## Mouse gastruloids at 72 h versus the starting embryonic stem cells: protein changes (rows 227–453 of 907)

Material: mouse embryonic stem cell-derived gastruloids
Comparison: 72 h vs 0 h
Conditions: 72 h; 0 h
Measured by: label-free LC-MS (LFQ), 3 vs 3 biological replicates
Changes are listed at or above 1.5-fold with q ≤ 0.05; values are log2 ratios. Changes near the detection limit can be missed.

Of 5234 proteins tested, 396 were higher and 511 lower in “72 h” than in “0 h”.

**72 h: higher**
Vangl2 [Q91ZD4]	+1.1, 3/3 agree
Cisd2 [Q9CQB5]	+1.1, 3/3 agree
H2ac20/Hist2h2aa1 [Q64523]	+1.1, 2/2 agree
Aacs [Q9D2R0]	+1.1, 3/3 agree
Tnrc6c [Q3UHC0]	+1.1, 3/3 agree
Slc38a1 [Q8K2P7]	+1.1, 3/3 agree
Decr1 [Q9CQ62]	+1.1, 3/3 agree
Cnpy2 [Q9QXT0]	+1.1, 3/3 agree
Sall2 [Q9QX96]	+1.0, 3/3 agree
Hp1bp3 [Q3TEA8]	+1.0, 3/3 agree
Slc25a10 [Q9QZD8]	+1.0, 3/3 agree
Prkacb [P68181]	+1.0, 3/3 agree
Pak1 [O88643]	+1.0, 3/3 agree
Prkar2b [P31324]	+1.0, 3/3 agree
Ebp [P70245]	+1.0, 3/3 agree
Armcx3 [Q8BHS6]	+1.0, 3/3 agree
Snrpe [P62305]	+1.0, 3/3 agree
Srp14 [P16254]	+1.0, 3/3 agree
Dbn1 [Q9QXS6]	+1.0, 3/3 agree
Ift22 [Q9DAI2]	+1.0, 3/3 agree
Zfp91 [Q62511]	+1.0, 3/3 agree
Cul4a [Q3TCH7]	+1.0, 3/3 agree
Fn1 [P11276]	+1.0, 3/3 agree
Ttc3 [O88196]	+1.0, 3/3 agree
Ccnd1 [P25322]	+1.0, 3/3 agree
Phpt1 [Q9DAK9]	+1.0, 3/3 agree
Trio [Q0KL02]	+1.0, 3/3 agree
Psat1 [Q99K85]	+1.0, 3/3 agree
Srp54 [P14576]	+1.0, 3/3 agree
H3c2 [P84228]	+1.0, 3/3 agree
Tsen34 [Q8BMZ5]	+1.0, 3/3 agree
Eef2k [O08796]	+1.0, 3/3 agree
Erlec1 [Q8VEH8]	+1.0, 3/3 agree
Nnt [Q61941]	+1.0, 3/3 agree
Znf326 [O88291]	+1.0, 3/3 agree
Pctp [P53808]	+1.0, 3/3 agree
H2ax [P27661]	+1.0, 3/3 agree
Coa3 [Q9D2R6]	+1.0, 3/3 agree
Sall1 [Q9ER74]	+1.0, 3/3 agree
Trp53i11 [Q4QQM4]	+1.0, 3/3 agree
H1f10 [Q80ZM5]	+0.9, 3/3 agree
Tsr2 [Q8C8T8]	+0.9, 3/3 agree
Znf385a [Q8VD12]	+0.9, 3/3 agree
Sufu [Q9Z0P7]	+0.9, 3/3 agree
Suv39h1 [O54864]	+0.9, 3/3 agree
Top2b [Q64511]	+0.9, 3/3 agree
Ptk7 [Q8BKG3]	+0.9, 3/3 agree
Slc31a1 [Q8K211]	+0.9, 2/2 agree
Znf687 [Q9D2D7]	+0.9, 3/3 agree
Fzd2 [Q9JIP6]	+0.9, 3/3 agree
Vdac3 [Q60931]	+0.9, 3/3 agree
Lss [Q8BLN5]	+0.9, 3/3 agree
Akap9 [Q70FJ1]	+0.9, 3/3 agree
Igf2bp3 [Q9CPN8]	+0.9, 3/3 agree
Ttc21b [Q0HA38]	+0.9, 3/3 agree
Acot13 [Q9CQR4]	+0.9, 3/3 agree
Poc1a [Q8JZX3]	+0.9, 2/2 agree
Fem1b [Q9Z2G0]	+0.9, 3/3 agree
Fxn [O35943]	+0.9, 2/2 agree
Rps21 [Q9CQR2]	+0.9, 3/3 agree
Hnrnph2 [P70333]	+0.9, 3/3 agree
Fth1 [P09528]	+0.9, 3/3 agree
Isg20l2 [Q3U1G5]	+0.9, 3/3 agree
Tbc1d5 [Q80XQ2]	+0.9, 3/3 agree
Commd7 [Q8BG94]	+0.9, 3/3 agree
Lman2l [P59481]	+0.9, 3/3 agree
Rps29 [P62274]	+0.9, 3/3 agree
Aptx [Q7TQC5]	+0.9, 3/3 agree
Khdrbs1 [Q60749]	+0.9, 3/3 agree
Ak3 [Q9WTP7]	+0.9, 3/3 agree
Gtf2i [Q9ESZ8]	+0.9, 3/3 agree
Rtn1 [Q8K0T0]	+0.9, 3/3 agree
Rab31 [Q921E2]	+0.9, 2/2 agree
Tspan13 [Q9D8C2]	+0.9, 3/3 agree
Pithd1 [Q8BWR2]	+0.9, 3/3 agree
Timm8b [P62077]	+0.9, 3/3 agree
Cbr4 [Q91VT4]	+0.9, 3/3 agree
Atg4b [Q8BGE6]	+0.9, 3/3 agree
H2az2/H2az1 [Q3THW5]	+0.9, 3/3 agree
Rdh11 [Q9QYF1]	+0.9, 3/3 agree
Rcbtb2 [Q99LJ7]	+0.9, 3/3 agree
Bag1 [Q60739]	+0.9, 3/3 agree
Gng5 [Q80SZ7]	+0.9, 3/3 agree
Elp4 [Q9ER73]	+0.9, 3/3 agree
Rpl34 [Q9D1R9]	+0.9, 3/3 agree
Selenot [P62342]	+0.9, 3/3 agree
Ufc1 [Q9CR09]	+0.9, 3/3 agree
Nme3 [Q9WV85]	+0.9, 3/3 agree
Eny2 [Q9JIX0]	+0.9, 3/3 agree
Tusc3 [Q8BTV1]	+0.9, 3/3 agree
Nsmce3 [Q9CPR8]	+0.8, 3/3 agree
Soat1 [Q61263]	+0.8, 3/3 agree
Uqcrh [P99028]	+0.8, 3/3 agree
Acyp1 [P56376]	+0.8, 3/3 agree
Ddx19b [Q8R3C7]	+0.8, 3/3 agree
Arpc5l [Q9D898]	+0.8, 3/3 agree
Arpc1a [Q9R0Q6]	+0.8, 3/3 agree
Myo10 [F8VQB6]	+0.8, 3/3 agree
Pxdn [Q3UQ28]	+0.8, 3/3 agree
Gpsm1 [Q6IR34]	+0.8, 3/3 agree
Dpysl5 [Q9EQF6]	+0.8, 3/3 agree
Hsd17b12 [O70503]	+0.8, 3/3 agree
Cfap418 [Q3UJP5]	+0.8, 3/3 agree
Fbxw8 [Q8BIA4]	+0.8, 3/3 agree
Ewsr1 [Q61545]	+0.8, 3/3 agree
Maged2 [Q99PB4]	+0.8, 3/3 agree
Cbr3 [Q8K354]	+0.8, 3/3 agree
Nmral1 [Q8K2T1]	+0.8, 3/3 agree
Zc3hav1l [Q8BFR1]	+0.8, 3/3 agree
Yeats2 [Q3TUF7]	+0.8, 3/3 agree
Fasn [P19096]	+0.8, 3/3 agree
Zmynd8 [A2A483]	+0.8, 3/3 agree
Cep97 [Q9CZ62]	+0.8, 3/3 agree
Alg11 [Q3TZM9]	+0.8, 3/3 agree

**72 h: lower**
Glipr2 [Q9CYL5]	-1.6, 3/3 agree
Castor1 [Q9CWQ8]	-1.6, 3/3 agree
Lamc1 [F8VQJ3]	-1.6, 3/3 agree
Elmo2 [Q8BHL5]	-1.6, 2/2 agree
Crip1 [P63254]	-1.6, 3/3 agree
Lmo7 [E9PYF4]	-1.6, 3/3 agree
Slc44a1 [Q6X893]	-1.6, 2/2 agree
Hmmr [Q00547]	-1.6, 3/3 agree
Slc16a3 [P57787]	-1.6, 3/3 agree
Cdca3 [Q99M54]	-1.6, 3/3 agree
Ccdc117 [Q6PB51]	-1.6, 3/3 agree
Ckap2 [Q3V1H1]	-1.5, 3/3 agree
Ranbp17 [Q99NF8]	-1.5, 3/3 agree
Slc2a1 [P17809]	-1.5, 3/3 agree
Fblim1 [Q71FD7]	-1.5, 3/3 agree
Sptbn2 [Q68FG2]	-1.5, 3/3 agree
Tagln2 [Q9WVA4]	-1.5, 3/3 agree
Niban2 [Q8R1F1]	-1.5, 3/3 agree
Slc4a7 [F8VQC9]	-1.5, 3/3 agree
Hus1 [Q8BQY8]	-1.5, 2/2 agree
Cd151 [O35566]	-1.5, 3/3 agree
Txnip [Q8BG60]	-1.5, 3/3 agree
Cycs [P62897]	-1.5, 3/3 agree
Crabp1 [P62965]	-1.5, 3/3 agree
Bclaf3 [A2AG58]	-1.5, 3/3 agree
Setd6 [Q9CWY3]	-1.5, 3/3 agree
Nat9 [Q3UG98]	-1.5, 2/2 agree
Palm3 [A2TJV2]	-1.4, 3/3 agree
Skt [A2AQ25]	-1.4, 3/3 agree
Eno3 [P21550]	-1.4, 3/3 agree
Nid2 [O88322]	-1.4, 3/3 agree
Kank2 [Q8BX02]	-1.4, 2/2 agree
Shroom2 [A2ALU4]	-1.4, 3/3 agree
Dsp [E9Q557]	-1.4, 3/3 agree
Ca4 [Q64444]	-1.4, 3/3 agree
Plekhf2 [Q91WB4]	-1.4, 3/3 agree
Wnk3 [Q80XP9]	-1.4, 3/3 agree
Psmb10 [O35955]	-1.4, 3/3 agree
Dnajc21 [E9Q8D0]	-1.4, 3/3 agree
Rbmxl2 [Q9DAE2]	-1.4, 3/3 agree
Actc1/Actg2/Acta2 [P68033]	-1.4, 3/3 agree
Cth [Q8VCN5]	-1.4, 3/3 agree
Slc25a20 [Q9Z2Z6]	-1.4, 3/3 agree
Myo1e [E9Q634]	-1.4, 3/3 agree
Akap12 [Q9WTQ5]	-1.4, 3/3 agree
Chchd10 [Q2V056]	-1.4, 2/2 agree
Kdm4c [Q8VCD7]	-1.4, 3/3 agree
Znf106 [O88466]	-1.3, 3/3 agree
Hltf [Q6PCN7]	-1.3, 3/3 agree
Rhox5 [P52651]	-1.3, 3/3 agree
Apobec3 [Q99J72]	-1.3, 3/3 agree
Serpinb9b [Q9DAV6]	-1.3, 2/2 agree
Reep6 [Q9JM62]	-1.3, 3/3 agree
Ehd1 [Q9WVK4]	-1.3, 3/3 agree
Ttc39b [Q8BYY4]	-1.3, 3/3 agree
Rnf213 [E9Q555]	-1.3, 3/3 agree
Ddah1 [Q9CWS0]	-1.3, 2/2 agree
Gm6871 [L7N1Z0]	-1.3, 3/3 agree
Lpp [Q8BFW7]	-1.3, 3/3 agree
Chmp4c [Q9D7F7]	-1.3, 2/2 agree
Utf1 [Q6J1H4]	-1.3, 3/3 agree
Usp28 [Q5I043]	-1.3, 3/3 agree
Tdh [Q8K3F7]	-1.3, 3/3 agree
Crym [O54983]	-1.3, 3/3 agree
Itpk1 [Q8BYN3]	-1.2, 3/3 agree
Mcl1 [P97287]	-1.2, 3/3 agree
Hk1 [P17710]	-1.2, 3/3 agree
Actn1 [Q7TPR4]	-1.2, 3/3 agree
Flnc [Q8VHX6]	-1.2, 3/3 agree
Mindy1 [Q76LS9]	-1.2, 2/2 agree
H2-D1/H2-L [P01899]	-1.2, 2/2 agree
Hagh [Q99KB8]	-1.2, 3/3 agree
Piezo1 [E2JF22]	-1.2, 3/3 agree
Map4 [P27546]	-1.2, 3/3 agree
Grb7 [Q03160]	-1.2, 3/3 agree
Cldn6 [Q9Z262]	-1.2, 3/3 agree
Tpm2 [Q6PJ18]	-1.2, 3/3 agree
Bsg [P18572]	-1.2, 3/3 agree
Tet1 [Q3URK3]	-1.2, 3/3 agree
Mettl18 [Q9CZ09]	-1.2, 2/2 agree
Acadvl [P50544]	-1.1, 3/3 agree
Necap1 [Q9CR95]	-1.1, 3/3 agree
Usp26 [Q99MX1]	-1.1, 3/3 agree
Glrx [Q9QUH0]	-1.1, 3/3 agree
Acsf2 [Q8VCW8]	-1.1, 3/3 agree
Slc7a3 [P70423]	-1.1, 3/3 agree
Tjp2 [Q9Z0U1]	-1.1, 3/3 agree
L1td1 [Q587J6]	-1.1, 3/3 agree
Kif13b [E9Q4K7]	-1.1, 3/3 agree
Grpel2 [O88396]	-1.1, 3/3 agree
Ca2 [P00920]	-1.1, 3/3 agree
Cul4b [A2A432]	-1.1, 3/3 agree
Galk1 [Q9R0N0]	-1.1, 3/3 agree
Arih2 [Q9Z1K6]	-1.1, 3/3 agree
Acot9/Acot10 [Q9R0X4]	-1.1, 3/3 agree
Lrrc57 [Q9D1G5]	-1.1, 3/3 agree
Tns3 [Q5SSZ5]	-1.1, 3/3 agree
P4ha1 [Q60715]	-1.1, 3/3 agree
Fam107b [Q3TGF2]	-1.1, 3/3 agree
Atp1b1 [P14094]	-1.1, 3/3 agree
Erap1 [Q9EQH2]	-1.1, 3/3 agree
Tasor [Q69ZR9]	-1.1, 3/3 agree
Kdm5b [Q80Y84]	-1.1, 3/3 agree
P4ha2 [Q60716]	-1.1, 3/3 agree
Tanc1 [Q0VGY8]	-1.1, 3/3 agree
Capg [P24452]	-1.1, 3/3 agree
Noct [O35710]	-1.1, 2/2 agree
Ppp1r9b [Q6R891]	-1.1, 3/3 agree
Usp48 [Q3V0C5]	-1.1, 3/3 agree
Mxra7 [Q9CZH7]	-1.1, 3/3 agree
Hspbap1 [Q8BK58]	-1.1, 3/3 agree
Kif14 [L0N7N1]	-1.1, 3/3 agree
Anxa11 [P97384]	-1.1, 3/3 agree